== Thromboxane B2 ==

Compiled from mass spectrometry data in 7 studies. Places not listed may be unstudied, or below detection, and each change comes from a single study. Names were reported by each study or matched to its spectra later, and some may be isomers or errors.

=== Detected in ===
blood serum (Mus musculus) [3 studies]
blood serum (Homo sapiens) [2 studies]
pancreatic cyst fluid (Homo sapiens) [1 study]
blood serum (Homo sapiens with Plasmodium falciparum) [1 study]
glioblastoma neurospheres (Mus musculus) [1 study]

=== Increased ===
serum of children from Burkina Faso | Plasmodium falciparum infection vs non-infected | 1.5x (n=53)

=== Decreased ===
serum of children | Plasmodium falciparum malaria vs before infection | 1.7x (n=99)